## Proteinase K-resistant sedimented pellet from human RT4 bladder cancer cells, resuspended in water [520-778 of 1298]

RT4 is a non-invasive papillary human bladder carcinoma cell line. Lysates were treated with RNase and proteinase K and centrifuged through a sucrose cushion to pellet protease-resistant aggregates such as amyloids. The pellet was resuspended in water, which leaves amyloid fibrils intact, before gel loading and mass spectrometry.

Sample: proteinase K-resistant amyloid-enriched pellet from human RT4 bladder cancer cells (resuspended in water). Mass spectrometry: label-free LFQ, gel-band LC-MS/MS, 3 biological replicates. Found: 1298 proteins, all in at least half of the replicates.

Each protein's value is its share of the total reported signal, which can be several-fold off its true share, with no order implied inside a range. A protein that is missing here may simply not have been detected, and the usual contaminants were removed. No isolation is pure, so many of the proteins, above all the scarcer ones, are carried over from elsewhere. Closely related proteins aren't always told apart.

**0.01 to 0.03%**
gene	protein name	known location
ABHD12	Lysophosphatidylserine lipase ABHD12	endoplasmic reticulum
ACO1	Cytoplasmic aconitate hydratase	cytoplasm and cytosol
ACOT11	Acyl-coenzyme A thioesterase 11	mitochondrion and cytoplasm
ACOX3	Peroxisomal acyl-coenzyme A oxidase 3	peroxisome
ACTR10	Actin-related protein 10	cytoplasm and cytoskeleton
ADAM10	Disintegrin and metalloproteinase domain-containing protein 10	cell membrane and Golgi
ADSL	Adenylosuccinate lyase	
AGO1/AGO4	Protein argonaute-1	cytoplasm and p-body
AHCY	Adenosylhomocysteinase	cytoplasm and melanosome
AIMP2	Aminoacyl tRNA synthase complex-interacting multifunctional protein 2	cytoplasm and cytosol
ALDH1L1	Cytosolic 10-formyltetrahydrofolate dehydrogenase	cytoplasm and cytosol
ALG11	GDP-Man:Man(3)GlcNAc(2)-PP-Dol alpha-1,2-mannosyltransferase	endoplasmic reticulum
ALG2	Alpha-1,3/1,6-mannosyltransferase ALG2	endoplasmic reticulum
ANKFY1	Rabankyrin-5	cytoplasm and endosome membrane
ANKRD22	Ankyrin repeat domain-containing protein 22	
ANO6	Anoctamin-6	cell membrane
ANXA10	Annexin A10	
ANXA4	Annexin A4	zymogen granule membrane
AP1M1	AP-1 complex subunit mu-1	Golgi and cytoplasmic vesicle
AP2A2	AP-2 complex subunit alpha-2	cell membrane and membrane
APRT	Adenine phosphoribosyltransferase	cytoplasm
ARHGAP1	Rho GTPase-activating protein 1	cytoplasm
ARHGEF1	Rho guanine nucleotide exchange factor 1	cytoplasm and membrane
ARL6IP1	ADP-ribosylation factor-like protein 6-interacting protein 1	endomembrane system and endoplasmic reticulum
ARL8B	ADP-ribosylation factor-like protein 8B	late endosome membrane and lysosome
ARPC5L	Actin-related protein 2/3 complex subunit 5-like protein	cytoplasm and cytoskeleton
ATL3	Atlastin-3	endoplasmic reticulum
ATP2B1	Plasma membrane calcium-transporting ATPase 1	cell membrane and basolateral cell membrane
ATP5F1C	ATP synthase F(1) complex subunit gamma, mitochondrial	mitochondrion
ATXN10	Ataxin-10	cytoplasm and perinuclear region
AVL9	Late secretory pathway protein AVL9 homolog	recycling endosome and membrane
BIRC6	Dual E2 ubiquitin-conjugating enzyme/E3 ubiquitin-protein ligase BIRC6	Golgi and endosome
BPHL	Serine hydrolase BPHL	mitochondrion
BRAF	Serine/threonine-protein kinase B-raf	nucleus and cytoplasm
BRI3BP	BRI3-binding protein	mitochondrion
BYSL	Bystin	cytoplasm and nucleus
CAB39	Calcium-binding protein 39	cytoplasm
CAPZA2	F-actin-capping protein subunit alpha-2	
CCT5	T-complex protein 1 subunit epsilon	cytoplasm and cytoskeleton
CCT6A	T-complex protein 1 subunit zeta	cytoplasm
CD63	CD63 antigen	cell membrane and lysosome
CDH1	Cadherin-1	cell junction and adherens junction
CHP1	Calcineurin B homologous protein 1	nucleus and cytoplasm
CISD2	CDGSH iron-sulfur domain-containing protein 2	endoplasmic reticulum and mitochondrion
CLCN4/CLCN5/CLCN3	H(+)/Cl(-) exchange transporter 4	early endosome membrane and late endosome membrane
CLPTM1L	Lipid scramblase CLPTM1L	endoplasmic reticulum
CNDP2	Cytosolic non-specific dipeptidase	cytoplasm
COMT	Catechol O-methyltransferase	cytoplasm and cell membrane
COPS3	COP9 signalosome complex subunit 3	cytoplasm and nucleus
COPZ1	Coatomer subunit zeta-1	cytoplasm and Golgi
COX5A	Cytochrome c oxidase subunit 5A, mitochondrial	mitochondrion
CS	Citrate synthase, mitochondrial	mitochondrion
CSTB	Cystatin-B	cytoplasm and nucleus
CTNNA1	Catenin alpha-1	cytoplasm and cytoskeleton
CTPS2	CTP synthase 2	
CUL4A	Cullin-4A	
CYB5B	Cytochrome b5 type B	mitochondrion
CYP2J2	Cytochrome P450 2J2	endoplasmic reticulum and microsome membrane
CYP2S1	Cytochrome P450 2S1	endoplasmic reticulum and microsome membrane
DARS1	Aspartate--tRNA ligase, cytoplasmic	cytoplasm and cytosol
DCTPP1	dCTP pyrophosphatase 1	mitochondrion and nucleus
DDX39A	ATP-dependent RNA helicase DDX39A	nucleus and cytoplasm
DHX36	ATP-dependent DNA/RNA helicase DHX36	nucleus and cytoplasm
DNAAF5	Dynein axonemal assembly factor 5	cytoplasm and dynein axonemal particle
DNM1L	Dynamin-1-like protein	cytoplasm and cytosol
DOCK9	Dedicator of cytokinesis protein 9	endomembrane system
DPYSL2	Dihydropyrimidinase-related protein 2	cytoplasm and cytosol
ECHDC1	Ethylmalonyl-CoA decarboxylase	cytoplasm and cytosol
EGFR	Epidermal growth factor receptor	cell membrane and endoplasmic reticulum
EIF3F	Eukaryotic translation initiation factor 3 subunit F	cytoplasm
ELMOD2	ELMO domain-containing protein 2	
ELOVL1	Very long chain fatty acid elongase 1	endoplasmic reticulum
ELP3	Elongator complex protein 3	cytoplasm and nucleus
ERG28	Ergosterol biosynthetic protein 28 homolog	endoplasmic reticulum
ETFA	Electron transfer flavoprotein subunit alpha, mitochondrial	mitochondrion
FAF2	FAS-associated factor 2	cytoplasm and lipid droplet
FASTKD5	FAST kinase domain-containing protein 5, mitochondrial	mitochondrion
FBXO7	F-box only protein 7	cytoplasm and nucleus
FRMD6	FERM domain-containing protein 6	cytoplasm and cell membrane
GAPVD1	GTPase-activating protein and VPS9 domain-containing protein 1	membrane and endosome
GBF1	Golgi-specific brefeldin A-resistance guanine nucleotide exchange factor 1	Golgi and endoplasmic reticulum
GET4	Golgi to ER traffic protein 4 homolog	cytoplasm and cytosol
GOLT1B	Vesicle transport protein GOT1B	Golgi
GPNMB	Transmembrane glycoprotein NMB	cell membrane and melanosome membrane
GSDMD	Gasdermin-D	cytoplasm and cytosol
GTF3C3	General transcription factor 3C polypeptide 3	nucleus
HADHB	Trifunctional enzyme subunit beta, mitochondrial	mitochondrion and endoplasmic reticulum
HID1	Protein HID1	cytoplasm and Golgi
HNRNPH1/HNRNPH2/HNRNPF	Heterogeneous nuclear ribonucleoprotein H	nucleus and nucleoplasm
HNRNPM	Heterogeneous nuclear ribonucleoprotein M	nucleus and nucleolus
HSD17B4	Peroxisomal multifunctional enzyme type 2	peroxisome
HSPA1B/HSPA1A	Heat shock 70 kDa protein 1B	cytoplasm and cytoskeleton
HSPD1	60 kDa heat shock protein, mitochondrial	mitochondrion
IARS2	Isoleucine--tRNA ligase, mitochondrial	mitochondrion
IDH2	Isocitrate dehydrogenase [NADP], mitochondrial	mitochondrion
IDH3B	Isocitrate dehydrogenase [NAD] subunit beta, mitochondrial	mitochondrion
INF2	Inverted formin-2	cytoplasm and perinuclear region
IRF6	Interferon regulatory factor 6	nucleus and cytoplasm
ITGA3	Integrin alpha-3	cell membrane and cell projection
ITGAV	Integrin alpha-V	cell membrane and cell junction
KPNA4	Importin subunit alpha-3	cytoplasm and nucleus
KPNA6/KPNA5	Importin subunit alpha-7	
KRT19	Keratin, type I cytoskeletal 19	
KYNU	Kynureninase	cytoplasm and cytosol
LAMP1	Lysosome-associated membrane glycoprotein 1	lysosome and endosome membrane
LANCL2	LanC-like protein 2	nucleus and cytoplasm
LARS1	Leucine--tRNA ligase, cytoplasmic	cytoplasm
LBR	Delta(14)-sterol reductase LBR	nucleus and endoplasmic reticulum
LCP1	Plastin-2	cytoplasm and cytoskeleton
LDAH	Lipid droplet-associated hydrolase	lipid droplet and endoplasmic reticulum
LETM1	Mitochondrial proton/calcium exchanger protein	mitochondrion
LGALS3BP	Galectin-3-binding protein	secreted and extracellular space
LIMCH1	LIM and calponin homology domains-containing protein 1	cytoplasm and cytoskeleton
LXN	Latexin	cytoplasm
MAGEA9	Melanoma-associated antigen 9	
MAOA	Amine oxidase [flavin-containing] A	mitochondrion
MAPK1	Mitogen-activated protein kinase 1	cytoplasm and cytoskeleton
MAT2A	S-adenosylmethionine synthase isoform type-2	
MCM6	DNA replication licensing factor MCM6	nucleus and chromosome
MON2	Protein MON2 homolog	early endosome membrane
MPZL2	Myelin protein zero-like protein 2	membrane
MRPL43	Large ribosomal subunit protein mL43	mitochondrion
MRPS10	Small ribosomal subunit protein uS10m	mitochondrion
MRPS34	Small ribosomal subunit protein mS34	mitochondrion
MYH10	Myosin-10	cell projection and lamellipodium
MYL12A/MYL12B	Myosin regulatory light chain 12A	
MYO1C	Unconventional myosin-Ic	cytoplasm and nucleus
MYO9B	Unconventional myosin-IXb	cytoplasm and cell cortex
NAP1L1	Nucleosome assembly protein 1-like 1	nucleus and melanosome
NBEA	Neurobeachin	cytoplasm and membrane
NDUFA9	NADH dehydrogenase [ubiquinone] 1 alpha subcomplex subunit 9, mitochondrial	mitochondrion
NDUFB10	NADH dehydrogenase [ubiquinone] 1 beta subcomplex subunit 10	mitochondrion
NDUFB4	NADH dehydrogenase [ubiquinone] 1 beta subcomplex subunit 4	mitochondrion
NDUFS2	NADH dehydrogenase [ubiquinone] iron-sulfur protein 2, mitochondrial	mitochondrion
NDUFS3	NADH dehydrogenase [ubiquinone] iron-sulfur protein 3, mitochondrial	mitochondrion
NELFB	Negative elongation factor B	nucleus
NF1	Neurofibromin	nucleus and nucleolus
NIPSNAP1	Protein NipSnap homolog 1	mitochondrion
NIPSNAP2	Protein NipSnap homolog 2	mitochondrion
NR2F2/NR2F1	COUP transcription factor 2	nucleus
NUDT21	Cleavage and polyadenylation specificity factor subunit 5	nucleus and cytoplasm
OAS3	2'-5'-oligoadenylate synthase 3	cytoplasm and nucleus
PAIP1	Polyadenylate-binding protein-interacting protein 1	cytoplasm
PAPOLA/PAPOLB	Poly(A) polymerase alpha	cytoplasm and nucleus
PCID2	PCI domain-containing protein 2	cytoplasm and nucleus
PDCD4	Programmed cell death protein 4	nucleus and cytoplasm
PDK3	[Pyruvate dehydrogenase (acetyl-transferring)] kinase isozyme 3, mitochondrial	mitochondrion
PFKM	ATP-dependent 6-phosphofructokinase, muscle type	cytoplasm
PGPEP1	Pyroglutamyl-peptidase 1	cytoplasm
PI4KA	Phosphatidylinositol 4-kinase alpha	cytoplasm and cell membrane
PIGK	GPI-anchor transamidase	endoplasmic reticulum
PIGU	GPI-anchor transamidase component PIGU	endoplasmic reticulum
PIK3C2B	Phosphatidylinositol 4-phosphate 3-kinase C2 domain-containing subunit beta	microsome and cell membrane
PIK3R4	Phosphoinositide 3-kinase regulatory subunit 4	late endosome and cytoplasmic vesicle
PLPP1	Phospholipid phosphatase 1	cell membrane and apical cell membrane
PNO1	RNA-binding protein PNO1	nucleus and nucleolus
POLR2A	DNA-directed RNA polymerase II subunit RPB1	nucleus and cytoplasm
PPIB	Peptidyl-prolyl cis-trans isomerase B	virion and endoplasmic reticulum
PPME1	Protein phosphatase methylesterase 1	
PPP1R37	Protein phosphatase 1 regulatory subunit 37	
PPP2R1A/PPP2R1B	Serine/threonine-protein phosphatase 2A 65 kDa regulatory subunit A alpha isoform	cytoplasm and nucleus
PPP3CB/PPP3CA/PPP3CC	Serine/threonine-protein phosphatase 2B catalytic subunit beta isoform	cytoplasm
PPP4R1	Serine/threonine-protein phosphatase 4 regulatory subunit 1	
PPP4R3A	Serine/threonine-protein phosphatase 4 regulatory subunit 3A	cytoplasm and cytoskeleton
PREP	Prolyl endopeptidase	cytoplasm
PRKAA1	5'-AMP-activated protein kinase catalytic subunit alpha-1	cytoplasm and nucleus
PRMT5	Protein arginine N-methyltransferase 5	cytoplasm and nucleus
PSMA1	Proteasome subunit alpha type-1	cytoplasm and nucleus
PSMA7/PSMA8	Proteasome subunit alpha type-7	cytoplasm and nucleus
PSMC6	26S proteasome regulatory subunit 10B	cytoplasm and nucleus
PSMD5	26S proteasome non-ATPase regulatory subunit 5	
PSME1	Proteasome activator complex subunit 1	
PSME4	Proteasome activator complex subunit 4	cytoplasm and cytosol
PTDSS1	Phosphatidylserine synthase 1	endoplasmic reticulum
PTGES	Prostaglandin E synthase	membrane and cytoplasm
PTGR1	Prostaglandin reductase 1	cytoplasm
PTK2	Focal adhesion kinase 1	cell junction and focal adhesion
PTK2B	Protein-tyrosine kinase 2-beta	cytoplasm and perinuclear region
PTPN9	Tyrosine-protein phosphatase non-receptor type 9	cytoplasm
PXMP4	Peroxisomal membrane protein 4	peroxisome
RAB1B/RAB1A/RAB1C/…	Ras-related protein Rab-1B	cytoplasm and membrane
RABGGTA	Geranylgeranyl transferase type-2 subunit alpha	
RAN	GTP-binding nuclear protein Ran	nucleus and cytoplasm
RARS2	Probable arginine--tRNA ligase, mitochondrial	mitochondrion
RASA1	Ras GTPase-activating protein 1	cytoplasm
RB1	Retinoblastoma-associated protein	nucleus and cytoplasm
RPAP1	RNA polymerase II-associated protein 1	nucleus
RPL10/RPL10L	Large ribosomal subunit protein uL16	cytoplasm
RPL17	Large ribosomal subunit protein uL22	cytoplasm
RPL31	Large ribosomal subunit protein eL31	cytoplasm
RPL37A/RPL37AP8	Large ribosomal subunit protein eL43	cytoplasm
RPS20	Small ribosomal subunit protein uS10	cytoplasm
S100A8	Protein S100-A8	secreted and cytoplasm
SACM1L	Phosphatidylinositol-3-phosphatase SAC1	endoplasmic reticulum and Golgi
SAE1	SUMO-activating enzyme subunit 1	nucleus
SARS1	Serine--tRNA ligase, cytoplasmic	cytoplasm and nucleus
SEPTIN7	Septin-7	cytoplasm and chromosome
SERPINB5	Serpin B5	secreted and extracellular space
SERPINB8/SERPINB9/SERPINB1/…	Serpin B8	cytoplasm
SLC16A5	Monocarboxylate transporter 6	cell membrane
SLC25A17	Peroxisomal membrane protein PMP34	cytoplasm and peroxisome
SLC26A2	Sulfate transporter	cell membrane and apical cell membrane
SLC27A4	Long-chain fatty acid transport protein 4	endoplasmic reticulum
SLC30A7	Zinc transporter 7	Golgi and cytoplasmic vesicle
SLC5A6	Sodium-dependent multivitamin transporter	cell membrane and apical cell membrane
SLFN5	Schlafen family member 5	
SMARCA4/SMARCA2	SWI/SNF-related matrix-associated actin-dependent regulator of chromatin subfamily A member 4	nucleus
SNRPA1	U2 small nuclear ribonucleoprotein A'	nucleus
SNX4	Sorting nexin-4	early endosome membrane
SNX9	Sorting nexin-9	cytoplasmic vesicle membrane and cell membrane
SOAT1	Sterol O-acyltransferase 1	endoplasmic reticulum
SPCS3	Signal peptidase complex subunit 3	endoplasmic reticulum
SPG11	Spatacsin	cytoplasm and cytosol
SRP72	Signal recognition particle subunit SRP72	cytoplasm and endoplasmic reticulum
STAT3	Signal transducer and activator of transcription 3	cytoplasm and nucleus
STEAP3	Metalloreductase STEAP3	endosome membrane
STT3B	Dolichyl-diphosphooligosaccharide--protein glycosyltransferase subunit STT3B	endoplasmic reticulum
TAF6L	TAF6-like RNA polymerase II p300/CBP-associated factor-associated factor 65 kDa subunit 6L	nucleus
TBC1D17	TBC1 domain family member 17	cytoplasmic vesicle and autophagosome
TBRG4	FAST kinase domain-containing protein 4	mitochondrion
TECR	Very-long-chain enoyl-CoA reductase	endoplasmic reticulum
TK2	Thymidine kinase 2, mitochondrial	mitochondrion
TKFC	Triokinase/FMN cyclase	
TM9SF3	Transmembrane 9 superfamily member 3	membrane
TMEM41B	Transmembrane protein 41B	endoplasmic reticulum and endomembrane system
TMEM45B	Transmembrane protein 45B	endosome membrane and lysosome
TMX2	Thioredoxin-related transmembrane protein 2	endoplasmic reticulum and mitochondrion
TP53I3	Quinone oxidoreductase PIG3	
TPI1	Triosephosphate isomerase	cytoplasm
TPP1	Tripeptidyl-peptidase 1	lysosome and melanosome
TRIM28	Transcription intermediary factor 1-beta	nucleus
TRIP13	Pachytene checkpoint protein 2 homolog	
TRMT61A	tRNA (adenine(58)-N(1))-methyltransferase catalytic subunit TRMT61A	nucleus
TSN	Translin	cytoplasm and nucleus
TTC27	Tetratricopeptide repeat protein 27	
TUBGCP3	Gamma-tubulin complex component 3	cytoplasm and cytoskeleton
UBE2L3	Ubiquitin-conjugating enzyme E2 L3	nucleus and cytoplasm
UBE3C	Ubiquitin-protein ligase E3C	
UBR1	E3 ubiquitin-protein ligase UBR1	cytoplasm and cytosol
UFL1	E3 UFM1-protein ligase 1	endoplasmic reticulum and cytoplasm
UGGT1	UDP-glucose:glycoprotein glucosyltransferase 1	endoplasmic reticulum
UGT1A6	UDP-glucuronosyltransferase 1A6	microsome and endoplasmic reticulum
UNC13B	Protein unc-13 homolog B	cytoplasm and membrane
UQCC1	Ubiquinol-cytochrome c reductase complex assembly factor 1	mitochondrion and cytoplasmic vesicle
UQCRC2	Cytochrome b-c1 complex subunit 2, mitochondrial	mitochondrion
USO1	General vesicular transport factor p115	cytoplasm and cytosol
USP34	Ubiquitin carboxyl-terminal hydrolase 34	
USP9Y	Ubiquitin carboxyl-terminal hydrolase 9Y	
VDAC1	Non-selective voltage-gated ion channel VDAC1	mitochondrion and cell membrane
VDAC2	Non-selective voltage-gated ion channel VDAC2	mitochondrion and membrane
VDAC3	Non-selective voltage-gated ion channel VDAC3	mitochondrion and membrane
VPS13A	Intermembrane lipid transfer protein VPS13A	mitochondrion and endoplasmic reticulum
VPS26A	Vacuolar protein sorting-associated protein 26A	cytoplasm and endosome membrane
VPS33B	Vacuolar protein sorting-associated protein 33B	late endosome membrane and lysosome
VPS51	Vacuolar protein sorting-associated protein 51 homolog	Golgi and recycling endosome
WDR11	WD repeat-containing protein 11	cytoplasm and cytoskeleton
XPO5	Exportin-5	nucleus and cytoplasm
YARS1	Tyrosine--tRNA ligase, cytoplasmic	cytoplasm and nucleus
ZFYVE26	Zinc finger FYVE domain-containing protein 26	cytoplasm and cytoskeleton